== Pseudomonas aeruginosa PA1655 – Probable glutathione S-transferase ==

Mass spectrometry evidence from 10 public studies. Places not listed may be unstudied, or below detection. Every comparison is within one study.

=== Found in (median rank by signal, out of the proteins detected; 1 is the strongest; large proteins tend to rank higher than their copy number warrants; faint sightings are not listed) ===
- cultured cells (Pseudomonas aeruginosa with Pseudomonas phage WCHPA-P1) | rank 1400 of 3400 (1 study)
- cultured cells | rank 1500 of 2800 (7 studies, 800 to 2200)
- cultured cells (Pseudomonas aeruginosa with Pseudomonas phage phiKZ) | rank 1500 of 2700 (1 study)
- intracellular in epithelial cells (Pseudomonas aeruginosa with Homo sapiens) | rank 2500 of 4200 (1 study)

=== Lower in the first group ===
- oxaborole-resistant mutant 11 vs wild type [Pseudomonas aeruginosa cultured in LB medium to early stationary phase]: 1.5× (n=4)

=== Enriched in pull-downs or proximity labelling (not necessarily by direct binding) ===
- heme probe IW02 vs DMSO [probe-labelled, biotin-enriched proteins from Pseudomonas aeruginosa PAO1 cells]: 2.5× (n=4)